Gallus gallus TGFB2 Transforming growth factor beta [F1NNP2]

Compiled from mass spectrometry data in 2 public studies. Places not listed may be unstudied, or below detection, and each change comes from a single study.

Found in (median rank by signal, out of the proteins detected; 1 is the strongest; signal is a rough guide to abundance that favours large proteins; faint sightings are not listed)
chondrogenic micromass culture  no. 2500 of 5900 (1 study)

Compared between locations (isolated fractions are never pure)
migrasomes (collagen) vs cell body, in Gallus gallus embryo cells: 2.1x higher (n=3)
migrasomes (trypsin) vs cell body, in Gallus gallus embryo cells: 1.9x higher (n=2)